Eukaryotic translation initiation factor 3 subunit A (EIF3A), Felis catus

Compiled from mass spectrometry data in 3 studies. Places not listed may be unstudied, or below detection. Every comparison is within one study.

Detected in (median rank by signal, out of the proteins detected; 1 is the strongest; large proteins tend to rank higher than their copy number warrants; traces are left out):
* renal medulla  no. 280 of 2400 (1 study)
* renal cortex  no. 390 of 2600 (1 study)
* adipose tissue  no. 150 of 350 (1 study)
* oocytes  no. 1500 of 3200 (1 study)
* connective tissue  no. 1200 of 1800 (1 study)
* skeletal muscle  no. 1300 of 2100 (1 study)